Title: Map2 (Microtubule-associated protein) in Cavia porcellus

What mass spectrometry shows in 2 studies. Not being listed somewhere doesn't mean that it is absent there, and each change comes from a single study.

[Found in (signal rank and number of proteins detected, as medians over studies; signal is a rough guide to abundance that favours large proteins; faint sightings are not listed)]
  retina — no. 380 of 6600 (1 study)
  sclera — no. 2200 of 6100 (1 study)

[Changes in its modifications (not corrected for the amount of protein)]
  S1863 phosphorylation (XP_023422632.1): aortic constriction plus isoproterenol heart failure vs sham control, in left ventricle free wall of guinea pig hearts: 1.3× higher (n=4)